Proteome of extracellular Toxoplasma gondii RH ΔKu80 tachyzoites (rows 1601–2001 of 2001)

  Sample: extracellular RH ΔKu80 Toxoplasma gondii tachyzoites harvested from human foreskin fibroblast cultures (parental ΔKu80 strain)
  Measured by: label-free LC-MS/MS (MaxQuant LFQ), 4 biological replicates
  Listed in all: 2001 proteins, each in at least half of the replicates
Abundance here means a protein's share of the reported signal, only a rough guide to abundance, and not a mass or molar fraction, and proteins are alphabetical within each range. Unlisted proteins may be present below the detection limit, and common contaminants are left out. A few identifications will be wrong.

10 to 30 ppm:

| Gene name | Name |
| --- | --- |
| TGGT1_201140 | Uncharacterized protein |
| TGGT1_201270 | Uncharacterized protein |
| TGGT1_201710 | WD domain, G-beta repeat-containing protein |
| TGGT1_202760 | Uncharacterized protein |
| TGGT1_202840 | FHA domain-containing protein |
| TGGT1_203080 | RNA recognition motif-containing protein |
| TGGT1_203220 | DEAD/DEAH box helicase domain-containing protein |
| TGGT1_203600 | Transmembrane protein |
| TGGT1_204310 | Transmembrane protein |
| TGGT1_207450 | DNA segment, Chr 10, Wayne State University 52, expressed family protein |
| TGGT1_207990 | ribosomal RNA large subunit methyltransferase J protein |
| TGGT1_208390 | Capping alpha-like subunit |
| TGGT1_208750 | RWD domain-containing protein |
| TGGT1_208780 | ubiquitin-conjugating enzyme subfamily protein |
| TGGT1_208830 | Uncharacterized protein |
| TGGT1_209080 | transport protein particle (trapp) component, bet3 protein |
| TGGT1_209680 | Uncharacterized protein |
| TGGT1_210360 | DEAD (Asp-Glu-Ala-Asp) box polypeptide 41 family protein |
| TGGT1_212130 | phospholipase, patatin family protein |
| TGGT1_212860 | Transcription factor E(Y)2 |
| TGGT1_213010 | Uncharacterized protein |
| TGGT1_214110 | putative protein yipf5 |
| TGGT1_214150 | putative mitochondrial inner membrane translocase subunit TIM17 |
| TGGT1_214820 | G-patch domain-containing protein |
| TGGT1_214880 | Uncharacterized protein |
| TGGT1_215010 | Protease prsW family protein |
| TGGT1_215230 | RNA recognition motif-containing protein |
| TGGT1_215740 | putative notchless |
| TGGT1_216080 | apical complex lysine methyltransferase |
| TGGT1_216410 | Apicomplexan specific protein |
| TGGT1_216750 | Paf1/RNA polymerase II complex component LEO1 |
| TGGT1_217900 | Uncharacterized protein |
| TGGT1_218270 | Transmembrane protein |
| TGGT1_218570 | Nin one binding (NOB1) Zn-ribbon family protein |
| TGGT1_218590 | protein phosphatase 2C domain-containing protein |
| TGGT1_218960 | AP2 domain transcription factor AP2XII-1 |
| TGGT1_219460 | Diphthamide biosynthesis protein 2 |
| TGGT1_219682 | putative pyruvate dehydrogenase kinase |
| TGGT1_219760 | N-acetyltransferase family protein |
| TGGT1_220890 | Transmembrane protein |
| TGGT1_221690 | Uncharacterized protein |
| TGGT1_222040 | Ran-interacting Mog1 protein |
| TGGT1_222110 | PUB domain-containing protein |
| TGGT1_222170 | dense-granule antigen DG32 |
| TGGT1_222900 | phosphoserine phosphatase |
| TGGT1_223880 | zinc finger, C3HC4 type (RING finger) domain-containing protein |
| TGGT1_224460 | putative aminopeptidase n |
| TGGT1_225580 | putative proteasome (prosome, macropain) 26S subunit, non-ATPase, 9 |
| TGGT1_226060 | transmembrane amino acid transporter protein |
| TGGT1_226072 | Ser/Thr phosphatase family protein |
| TGGT1_226320 | KHDC4/BBP-like KH-domain type I domain-containing protein |
| TGGT1_226510 | Sec23/Sec24 trunk domain-containing protein |
| TGGT1_226680 | Uncharacterized protein |
| TGGT1_227000 | Uncharacterized protein |
| TGGT1_227060 | Uncharacterized protein |
| TGGT1_227952 | 14-3-3 superfamily protein |
| TGGT1_228660 | Sec7 domain-containing protein |
| TGGT1_229940 | putative cyclophilin |
| TGGT1_230060 | acetyltransferase, GNAT family protein |
| TGGT1_230140 | vacuolar sorting protein 9 (vps9) domain-containing protein |
| TGGT1_230690 | LNS2 (Lipin/Ned1/Smp2) protein |
| TGGT1_231380 | DNA-directed RNA polymerase II RPB4 |
| TGGT1_232260 | Transmembrane protein |
| TGGT1_232815 | Erv1 / Alr family protein |
| TGGT1_233030 | gliding-associated protein GAP70 |
| TGGT1_233120 | AP2 domain transcription factor AP2VIII-2 |
| TGGT1_233190 | SKIP/SNW domain-containing protein |
| TGGT1_233310 | putative peptidase D |
| TGGT1_233340 | Uncharacterized protein |
| TGGT1_234280 | AMP deaminase |
| TGGT1_234470 | Uncharacterized protein |
| TGGT1_235140 | Uncharacterized protein |
| TGGT1_235150 | transporter, major facilitator family protein |
| TGGT1_235420 | Uncharacterized protein |
| TGGT1_235660 | Transmembrane protein |
| TGGT1_235690 | Uncharacterized protein |
| TGGT1_235880 | brain protein 44 family protein |
| TGGT1_237520 | SANT domain-containing protein |
| TGGT1_237560 | iron-sulfur cluster protein ISCU |
| TGGT1_238150 | Transmembrane protein |
| TGGT1_238510 | RanBP2-type domain-containing protein |
| TGGT1_239590 | WD domain, G-beta repeat-containing protein |
| TGGT1_239800 | Uncharacterized protein |
| TGGT1_240250 | macro domain-containing protein |
| TGGT1_242380 | fatty acid elongase |
| TGGT1_243410 | tetratricopeptide repeat-containing protein |
| TGGT1_243690 | Transmembrane protein |
| TGGT1_244000 | DEAD/DEAH box helicase domain-containing protein |
| TGGT1_244040 | HEAT repeat-containing protein |
| TGGT1_244550 | Transmembrane protein |
| TGGT1_244880 | DNA-directed RNA polymerase I RPA1 |
| TGGT1_245640 | Uncharacterized protein |
| TGGT1_245710 | putative phosphatidylinositol-4-phosphate 5-kinase |
| TGGT1_246982 | ALG11 mannosyltransferase N-terminal domain-containing protein |
| TGGT1_247000 | tetratricopeptide repeat-containing protein |
| TGGT1_247230 | centrin |
| TGGT1_247670 | ribulose-phosphate 3 epimerase family protein |
| TGGT1_248890 | actin-like protein ALP3b |
| TGGT1_249310 | Family UPF0172 protein |
| TGGT1_249320 | flavodoxin domain-containing protein |
| TGGT1_249350 | esterase/lipase/thioesterase domain-containing protein |
| TGGT1_249360 | RED family protein |
| TGGT1_249680 | RNA polymerase II associated Paf1 complex component PAF1 |
| TGGT1_252340 | Uncharacterized protein |
| TGGT1_253040 | actin-related protein ARP4A |
| TGGT1_253700 | transporter, major facilitator family protein |
| TGGT1_254300 | Uncharacterized protein |
| TGGT1_254500 | WD domain, G-beta repeat-containing protein |
| TGGT1_254510 | ankyrin repeat-containing protein |
| TGGT1_255340 | tetratricopeptide repeat-containing protein |
| TGGT1_255980 | O-acyltransferase WSD1 C-terminal domain-containing protein |
| TGGT1_256050 | signal recognition particle 14kd protein |
| TGGT1_257060 | translation initiation factor sui1 protein |
| TGGT1_257310 | CS domain-containing protein |
| TGGT1_257340 | Ras family protein |
| TGGT1_258030 | DNA polymerase |
| TGGT1_258780 | OTU family cysteine protease |
| TGGT1_258940 | acylphosphatase family protein |
| TGGT1_260170 | putative elongation factor EF-G |
| TGGT1_260200 | helicase associated domain (ha2) protein |
| TGGT1_260310 | ATP-binding cassette transporter ABC.B1 |
| TGGT1_261000 | MutS domain V domain-containing protein |
| TGGT1_261050 | RNB family domain-containing protein |
| TGGT1_261080 | kringle domain-containing protein |
| TGGT1_261430 | Transmembrane protein |
| TGGT1_262100 | tetratricopeptide repeat-containing protein |
| TGGT1_262560 | Transmembrane protein |
| TGGT1_262760 | poly(ADP-ribose) glycohydrolase |
| TGGT1_263420 | ubiquitin-specific protease USP4 |
| TGGT1_263860 | Hepatocellular carcinoma-associated antigen 59 |
| TGGT1_264020 | Bromo domain-containing protein |
| TGGT1_264030 | putative aminotransferase |
| TGGT1_264600 | Transmembrane protein |
| TGGT1_265360 | HotDog ACOT-type domain-containing protein |
| TGGT1_265840 | Uncharacterized protein |
| TGGT1_266280 | HEAT repeat-containing protein |
| TGGT1_266810 | Transmembrane protein |
| TGGT1_267390 | DNA-directed RNA polymerase I RPAC1 |
| TGGT1_267590 | Transmembrane protein |
| TGGT1_267600 | FHA domain-containing protein |
| TGGT1_268750 | putative peptidyl-prolyl cis-trans isomerase E |
| TGGT1_268790 | Uncharacterized protein |
| TGGT1_269010 | AP2 domain transcription factor AP2VIII-7 |
| TGGT1_269700 | NLI interacting factor family phosphatase |
| TGGT1_269770 | WD domain, G-beta repeat-containing protein |
| TGGT1_269960 | 14-3-3 superfamily protein |
| TGGT1_270140 | putative splicing factor DIM1 |
| TGGT1_270220 | Uncharacterized protein |
| TGGT1_270370 | putative clathrin assembly protein AP19 |
| TGGT1_270710 | WW domain binding protein 11 |
| TGGT1_270865 | putative adenylate cyclase |
| TGGT1_271280 | putative 60S ribosome subunit biogenesis protein NIP7 |
| TGGT1_271380 | PUB domain-containing protein |
| TGGT1_271740 | Zinc finger PHD-type domain-containing protein |
| TGGT1_271760 | seryl-tRNA synthetase (SerRS2) |
| TGGT1_272030A | kelch repeat-containing protein |
| TGGT1_273850 | Nucleoporin NSP1-like C-terminal domain-containing protein |
| TGGT1_273950 | putative replication factor C subunit 5 |
| TGGT1_275490 | Uncharacterized protein |
| TGGT1_275568 | GPI transamidase subunit PIG-U protein |
| TGGT1_275860 | Dense granule protein GRA12 |
| TGGT1_275990 | Uncharacterized protein |
| TGGT1_278890 | Protein CASP |
| TGGT1_280410 | 35-cyclic nucleotide phosphodiesterase domain-containing protein |
| TGGT1_280540 | HEAT repeat-containing protein |
| TGGT1_281490 | putative glutamine amidotransferase subunit pdxt |
| TGGT1_283730 | endomembrane protein 70 subfamily protein |
| TGGT1_285840 | RAP domain-containing protein |
| TGGT1_286450 | dense granule protein GRA5 |
| TGGT1_287480 | Uncharacterized protein |
| TGGT1_287980 | FHA domain-containing protein |
| TGGT1_288350 | NF-kappa-B-activating protein C-terminal domain-containing protein |
| TGGT1_288570 | Uncharacterized protein |
| TGGT1_288685 | Fe-S protein assembly co-chaperone HscB protein |
| TGGT1_289250 | putative cyclophilin |
| TGGT1_289310 | cullin family protein |
| TGGT1_290270 | SPRY domain-containing protein |
| TGGT1_290970 | 8-amino-7-oxononanoate synthase |
| TGGT1_292275 | SAG-related sequence SRS36E |
| TGGT1_293380 | histone lysine acetyltransferase HAT1 |
| TGGT1_294340 | Uncharacterized protein |
| TGGT1_294980 | Transmembrane protein |
| TGGT1_297140 | putative U6 snRNA-associated sm family protein Lsm2 |
| TGGT1_297160 | Uncharacterized protein |
| TGGT1_297245 | transporter, major facilitator family protein |
| TGGT1_299670 | Uncharacterized protein |
| TGGT1_300110 | Uncharacterized protein |
| TGGT1_300380 | putative endoplasmic reticulum oxidoreductin |
| TGGT1_304740 | rhoptry kinase family protein ROP35 |
| TGGT1_305270 | Transmembrane protein |
| TGGT1_306000 | AP2 domain transcription factor AP2IX-8 |
| TGGT1_306210 | RNA polymerase II accessory factor CDC73 |
| TGGT1_306220 | WW domain protein |
| TGGT1_306540 | phosphotransferase enzyme family protein |
| TGGT1_308970 | Transmembrane protein |
| TGGT1_309220 | GTPase activating protein for Arf protein |
| TGGT1_310430A | Hsp90 domain-containing protein |
| TGGT1_311210 | Transmembrane protein |
| TGGT1_311410 | putative M phase phosphoprotein MPP10 |
| TGGT1_311750 | mago binding protein |
| TGGT1_312220 | putative mitochondrial inner membrane translocase subunit TIM17 |
| TGGT1_312260 | WD domain, G-beta repeat-containing protein |
| TGGT1_312280 | putative pre-mRNA-splicing factor ATP-dependent RNA helicase |
| TGGT1_312490 | Uncharacterized protein |
| TGGT1_313060 | putative eukaryotic translation initiation factor 2B |
| TGGT1_313130 | Nop14-like family protein |
| TGGT1_314000 | putative peptide methionine sulfoxide reductase msrB |
| TGGT1_314480 | Uncharacterized protein |
| TGGT1_315140 | WD domain, G-beta repeat-containing protein |
| TGGT1_315410 | SAG-related sequence SRS53F |
| TGGT1_315720 | Smg-4/UPF3 family protein |
| TGGT1_315810 | tRNA nucleotidyltransferase/poly(A) polymerase family protein |
| TGGT1_316240 | Dynactin subunit 4 |
| TGGT1_316350 | Ribosomal RNA-processing protein 14/surfeit locus protein 6 C-terminal domain-containing protein |
| TGGT1_318260 | transcription initiation factor TFIID subunit TAF5 |
| TGGT1_318525 | Uncharacterized protein |
| TGGT1_319510 | Uncharacterized protein |
| TGGT1_319658 | CBF/Mak21 family protein |
| TGGT1_320300 | putative SWI2/SNF2 Brahma |
| TGGT1_320450 | ribosome biogenesis regulatory protein (rrs1) protein |
| TGGT1_320640 | peptidylprolyl isomerase domain-containing protein |
| TGGT1_321440 | SWI2/SNF2 ISWI-like SANT |
| TGGT1_321560 | zinc knuckle domain-containing protein |
| TGGT1_411470 | putative transmembrane protein |

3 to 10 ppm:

| Gene | Name |
| --- | --- |
| PSD1pv | Phosphatidylserine decarboxylase 2 proenzyme |
| RASP1 | Rhoptry apical surface protein 1 |
| TGGT1_200470 | Uncharacterized protein |
| TGGT1_202550 | NLI interacting factor family phosphatase |
| TGGT1_202900 | zinc finger (CCCH type) motif-containing protein |
| TGGT1_202980 | RRP12 HEAT domain-containing protein |
| TGGT1_203170 | OB-fold nucleic acid binding domain-containing protein |
| TGGT1_203400 | Transmembrane protein |
| TGGT1_203950 | Myb family DNA-binding domain-containing protein |
| TGGT1_205540 | DEAD/DEAH box helicase domain-containing protein |
| TGGT1_206540 | Transmembrane protein |
| TGGT1_207430 | putative ATP-dependent RNA helicase DDX1 |
| TGGT1_208320 | polynucleotide kinase 3 phosphatase |
| TGGT1_209280 | Uncharacterized protein |
| TGGT1_209690 | small nuclear ribonucleoprotein |
| TGGT1_210408 | HMG (high mobility group) box domain-containing protein |
| TGGT1_210960 | putative replication factor C subunit 4 |
| TGGT1_211670 | S1 RNA binding domain-containing protein |
| TGGT1_214620 | putative hypoxia- inducible factor prolyl hydroxylase (phd2) |
| TGGT1_214760 | erythronate-4-phosphate dehydrogenase domain-containing protein |
| TGGT1_215730 | putative Gas41 |
| TGGT1_216210 | Uncharacterized protein |
| TGGT1_216580 | Uncharacterized protein |
| TGGT1_216660 | Mitochondrial carrier superfamily protein |
| TGGT1_217480 | Uncharacterized protein |
| TGGT1_217530 | Transmembrane protein |
| TGGT1_218200 | UDP-sugar pyrophospharylase |
| TGGT1_218600 | RNA recognition motif-containing protein |
| TGGT1_218720 | calcium-dependent protein kinase CDPK6 |
| TGGT1_219150 | zinc finger, zz type domain-containing protein |
| TGGT1_220360 | FAD binding domain-containing protein |
| TGGT1_221460 | phosphoglycerate mutase family protein |
| TGGT1_222050 | Uncharacterized protein |
| TGGT1_222430 | HECT-domain (ubiquitin-transferase) domain-containing protein |
| TGGT1_224110 | putative adhesion regulating molecule region protein |
| TGGT1_224660 | transcription factor s-ii (tfiis), central domain-containing protein |
| TGGT1_225870 | Uncharacterized protein |
| TGGT1_226950 | IgA-specific metalloendopeptidase |
| TGGT1_227450 | hydrolase, NUDIX family protein |
| TGGT1_227560 | putative IWS1 transcription factor |
| TGGT1_228130 | START domain-containing protein |
| TGGT1_229620 | Uncharacterized protein |
| TGGT1_230220 | Uncharacterized protein |
| TGGT1_230400 | Rhodanese domain-containing protein |
| TGGT1_231590 | SGS domain-containing protein |
| TGGT1_232380 | WD domain, G-beta repeat-containing protein |
| TGGT1_232520 | brix domain-containing protein |
| TGGT1_232800 | Uncharacterized protein |
| TGGT1_233160 | Homeodomain-like domain protein |
| TGGT1_233400 | TAF9 RNA polymerase II, TATA box binding protein (TBP)-associated factor isoform 2 family protein |
| TGGT1_234230 | Uncharacterized protein |
| TGGT1_236130 | signal recognition particle (SRP9) domain-containing protein |
| TGGT1_236140 | Signal recognition particle domain protein |
| TGGT1_238240 | bystin protein |
| TGGT1_238400 | endonuclease/exonuclease/phosphatase domain-containing protein |
| TGGT1_238940 | putative GDP mannose 4,6-dehydratase |
| TGGT1_239610 | Transmembrane protein |
| TGGT1_239710 | phosphomannomutase |
| TGGT1_239930 | putative beta-catenin family protein 1 |
| TGGT1_240090 | putative rhoptry kinase family protein ROP34 |
| TGGT1_241150 | carnosine N-methyltransferase |
| TGGT1_241880 | 35-cyclic nucleotide phosphodiesterase domain-containing protein |
| TGGT1_242000 | DUF51 family protein |
| TGGT1_242030 | Conserved oligomeric Golgi complex subunit 7 |
| TGGT1_243620 | Breast carcinoma amplified sequence protein 2 |
| TGGT1_244290 | adapter-related protein |
| TGGT1_246040 | MIF4G domain-containing protein |
| TGGT1_246730 | rRNA-processing protein EBP2 |
| TGGT1_247300 | Uncharacterized protein |
| TGGT1_247440 | Transmembrane protein |
| TGGT1_248130 | Uncharacterized protein |
| TGGT1_248360 | Uncharacterized protein |
| TGGT1_248420 | Transporter |
| TGGT1_248980 | NudC family protein |
| TGGT1_249860 | Centrosomal protein |
| TGGT1_250750 | tRNA (uracil-5-)-methyltransferase |
| TGGT1_250870 | DHHC zinc finger domain-containing protein |
| TGGT1_251840 | Uncharacterized protein |
| TGGT1_252380 | PhoD-like phosphatase metallophosphatase domain-containing protein |
| TGGT1_252500 | polo kinase |
| TGGT1_252850 | initiation factor, subunit 2 family protein |
| TGGT1_253090 | DEAD/DEAH box helicase domain-containing protein |
| TGGT1_255250 | putative tRNA (cytosine(34)-C(5))-methyltransferase |
| TGGT1_255690 | 2-C-methyl-D-erythritol 2,4-cyclodiphosphate synthase domain-containing protein |
| TGGT1_257440 | SCO1/SenC protein |
| TGGT1_257560 | WD domain, G-beta repeat-containing protein |
| TGGT1_258110 | N-acetylglucosaminylphosphatidylinositol deacetylase |
| TGGT1_258540 | phosphoglycerate mutase family protein |
| TGGT1_258832 | Vps52 / Sac2 family protein |
| TGGT1_259000 | ER membrane protein complex subunit 4 |
| TGGT1_260520 | Uncharacterized protein |
| TGGT1_261470 | putative U6 snRNA-associated Sm family protein LSm6 |
| TGGT1_262400 | lipase |
| TGGT1_263000 | Beige/BEACH domain-containing protein |
| TGGT1_263430 | 3-hydroxyisobutyrate dehydrogenase |
| TGGT1_264770 | Uncharacterized protein |
| TGGT1_265110 | putative ribosome biogenesis protein |
| TGGT1_265870A | pantoate-beta-alanine ligase |
| TGGT1_266320 | Glycosyltransferase family protein |
| TGGT1_266800 | putative integral membrane protein |
| TGGT1_267840 | tetratricopeptide repeat-containing protein |
| TGGT1_268730 | glutaredoxin-related protein |
| TGGT1_269990 | C2 domain-containing protein |
| TGGT1_270780 | DNA-directed RNA polymerase II RPB6 |
| TGGT1_271430 | Tetratricopeptide repeat-containing protein |
| TGGT1_271910 | DnaJ domain-containing protein |
| TGGT1_272520 | Uncharacterized protein |
| TGGT1_273540 | putative phosphatidylserine synthase |
| TGGT1_274120 | Uncharacterized protein |
| TGGT1_277990 | OTU family cysteine protease |
| TGGT1_278500 | ribosomal RNA large subunit methyltransferase J protein |
| TGGT1_279330 | DEAD/DEAH box helicase family protein |
| TGGT1_280400 | Q-cell neuroblast polarization protein |
| TGGT1_281640 | Transmembrane protein |
| TGGT1_283740 | RNA recognition motif-containing protein |
| TGGT1_285680 | putative dihydrolipoamide acyltransferase |
| TGGT1_285950 | RNA methyltransferase |
| TGGT1_286050 | Tic22-like family protein |
| TGGT1_286220 | GDP-L-fucose synthetase |
| TGGT1_287170 | Uncharacterized protein |
| TGGT1_289000 | Uncharacterized protein |
| TGGT1_289190 | tetratricopeptide repeat-containing protein |
| TGGT1_290170 | kelch repeat domain containing/Serine/threonine protein phosphatase protein |
| TGGT1_291820 | RNA helicase (UPF2 interacting domain) protein |
| TGGT1_292235 | RING-type domain-containing protein |
| TGGT1_293320 | Transmembrane protein |
| TGGT1_293730 | DHHC zinc finger domain-containing protein |
| TGGT1_294050 | Transmembrane protein |
| TGGT1_294280 | putative E3 ubiquitin-protein ligase |
| TGGT1_295370 | Uncharacterized protein |
| TGGT1_297420 | putative beta-tubulin cofactor D |
| TGGT1_297530 | DNA-directed RNA polymerase I RPA2 |
| TGGT1_297830 | Uncharacterized protein |
| TGGT1_297960A | rhoptry neck protein RON6 |
| TGGT1_305560 | Vps51/Vps67 protein |
| TGGT1_305910 | Rhodanese domain-containing protein |
| TGGT1_307040 | shikimate dehydrogenase substrate binding domain-containing protein |
| TGGT1_309050 | Alpha and gamma adaptin-binding protein p34 |
| TGGT1_310190 | PIK3R4 kinase-related protein (incomplete catalytic triad) |
| TGGT1_310330 | Uncharacterized protein |
| TGGT1_310820 | putative SLU7 splicing factor |
| TGGT1_310900 | AP2 domain transcription factor AP2XI-2 |
| TGGT1_312640 | Uncharacterized protein |
| TGGT1_313430 | Nucleoporin FG repeat region protein |
| TGGT1_313970 | Phytanoyl-CoA dioxygenase (PhyH) superfamily protein |
| TGGT1_314430 | serine/threonine specific protein phosphatase |
| TGGT1_315860 | EF hand domain-containing protein |
| TGGT1_315940 | putative rhoptry protein |
| TGGT1_318150 | transporter, major facilitator family protein |
| TGGT1_320430 | putative cell-cycle-control protein (translation regulation) |
| TGGT1_321450 | Myb family DNA-binding domain-containing protein |
| TGGT1_410390 | Uncharacterized protein |

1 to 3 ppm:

| Gene | Description |
| --- | --- |
| TGGT1_207150 | SAG-related sequence SRS49C |
| TGGT1_207390 | putative coatomer protein complex, gamma sub-unit |
| TGGT1_208540 | DEAD/DEAH box helicase domain-containing protein |
| TGGT1_215700 | phosphatidylinositol 3- and 4-kinase |
| TGGT1_219200 | DEAD/DEAH box RNA helicase family protein |
| TGGT1_222230 | MMS19 nucleotide excision repair protein |
| TGGT1_228180 | putative cytochrome C oxidase assembly factor COX15 |
| TGGT1_236560 | Uncharacterized protein |
| TGGT1_253890 | peptidase M16 inactive domain-containing protein |
| TGGT1_259090 | ubiquitin-conjugating enzyme subfamily protein |
| TGGT1_262450 | Dymeclin |
| TGGT1_262750 | putative histone lysine methyltransferase, SET |
| TGGT1_263650 | putative pre-mRNA-processing protein 8 |
| TGGT1_264190 | TRUD domain-containing protein |
| TGGT1_273990 | CobW/P47K family protein |
| TGGT1_278470 | START-2 domain protein |
| TGGT1_286160B | non-specific serine/threonine protein kinase |
| TGGT1_294430 | Protein SDA1 |
| TGGT1_312820 | Uncharacterized protein |
| TGGT1_312860 | Uncharacterized protein |
| TGGT1_318620 | RNA-directed RNA polymerase |
| TGGT1_320460 | ABC transporter transmembrane region domain-containing protein |
| TGGT1_320490 | N-acyl-phosphatidylethanolamine-hydrolyzing phospholipase D family protein |

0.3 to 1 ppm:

| Gene | Description |
| --- | --- |
| TGGT1_280790 | phosphatidylinositol n-acetylglucosaminyltransferase |

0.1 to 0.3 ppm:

| Gene | Protein name |
| --- | --- |
| TGGT1_315470 | Transmembrane protein |